Title: ME1 Malic enzyme, Oryctolagus cuniculus

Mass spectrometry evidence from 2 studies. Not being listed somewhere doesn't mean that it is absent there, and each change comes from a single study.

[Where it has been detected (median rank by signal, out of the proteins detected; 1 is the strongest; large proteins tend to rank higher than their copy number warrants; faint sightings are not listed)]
  seminal plasma  no. 55 of 460 (1 study)
  heart left ventricle  no. 2100 of 4300 (1 study)

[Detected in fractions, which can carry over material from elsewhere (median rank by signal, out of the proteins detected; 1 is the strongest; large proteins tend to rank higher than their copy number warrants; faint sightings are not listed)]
  sperm, membranes  no. 110 of 680 (1 study)